# rpa2-b – Replication protein A 32 kDa subunit-B in Xenopus laevis

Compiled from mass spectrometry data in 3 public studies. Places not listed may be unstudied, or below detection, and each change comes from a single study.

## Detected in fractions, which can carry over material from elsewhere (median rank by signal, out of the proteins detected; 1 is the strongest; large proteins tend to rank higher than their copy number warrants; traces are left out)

• egg extract, chromatin — no. 100 of 1100 (2 studies, 72 to 130)

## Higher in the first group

• UV-C irradiated DNA vs untreated DNA — sperm chromatin re-isolated from Xenopus laevis egg extract — 5.8× (n=4)
• UV-C (2000 J/m2) treated vs untreated sperm chromatin, both in mock-depleted extract — chromatin-bound proteins from sperm chromatin incubated in Xenopus laevis egg extract — 14× (n=4)

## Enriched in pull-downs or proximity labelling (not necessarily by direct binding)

• DNA beads vs control — DNA-bead pull-downs from Xenopus laevis egg extract — 130× (n=4)